# rbsK – Ribokinase, Staphylococcus aureus

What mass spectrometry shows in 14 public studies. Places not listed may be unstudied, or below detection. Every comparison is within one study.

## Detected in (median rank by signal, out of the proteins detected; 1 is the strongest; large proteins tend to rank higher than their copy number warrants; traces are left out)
- cultured cells — no. 780 of 1500 (12 studies, middle half 500 to 880)

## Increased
- cells of Staphylococcus aureus USA300 LAC grown in TSB | 6 h vs 3 h of growth | 2.7x (n=4)
- cells of Staphylococcus aureus USA300 LAC grown in TSB | 16 h vs 3 h of growth | 2.5x (n=4)
- Staphylococcus aureus USA300 JE2 cultures in BHI broth | cefazolin (16 µg/mL) vs untreated | 2.3x (n=3)
- Staphylococcus aureus JE2 (MRSA) cultures grown on agar | growth on bovine serum vs growth on BHI | 2.4x (n=5)
- Staphylococcus aureus JE2 (MRSA) cultures grown on agar | growth in milk vs growth on BHI | 1.8x (n=5)

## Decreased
- Staphylococcus aureus USA300 JE2 strains grown in Mueller-Hinton broth | monensin-resistant mutant 3 vs susceptible parent strain | 1.5x (n=2)
- Staphylococcus aureus USA300 LAC wild-type cells grown in TSB | 500 µM 2,2-dipyridyl (6 h) vs untreated | 1.8x (n=3)